**Cricetulus griseus Hnrnph3, Heterogeneous nuclear ribonucleoprotein H3**

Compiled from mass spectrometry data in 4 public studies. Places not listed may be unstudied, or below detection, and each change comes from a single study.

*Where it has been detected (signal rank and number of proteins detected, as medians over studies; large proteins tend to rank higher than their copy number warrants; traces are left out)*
CHO-K1GS cells: no. 990 of 4700 (1 study)
CHO cells: no. 590 of 1100 (1 study)
CHO-K1 cells: no. 1200 of 4400 (3 studies, 1200 to 2700)